# Sus scrofa MYH3 Myosin heavy chain 3

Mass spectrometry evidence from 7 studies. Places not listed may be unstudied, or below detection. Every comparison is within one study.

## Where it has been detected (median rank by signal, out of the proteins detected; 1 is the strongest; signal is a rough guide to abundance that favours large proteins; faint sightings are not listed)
- longissimus dorsi muscle	rank 94 of 5100 (1 study)
- heart	rank 150 of 2400 (1 study)
- heart left ventricle	rank 290 of 3500 (1 study)
- left ventricle	rank 610 of 5000 (1 study)
- heart	rank 370 of 1400 (1 study)
- right atrium	rank 740 of 5200 (1 study)
- right ventricle	rank 800 of 5000 (1 study)
- left atrium	rank 990 of 5200 (1 study)
- fermented sausage (Sus scrofa with Lactococcus lactis)	rank 680 of 1900 (1 study)

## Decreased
- 6 months vs 0 months old, large-body Lijiang pigs — longissimus dorsi muscle of large-body Lijiang pigs — 1.9× (n=3)
- Duchenne muscular dystrophy model (DMD exon 52 deletion) vs wild type — skeletal muscle (tibialis cranialis) of 3.5-month-old pigs — 1.7× (n=3)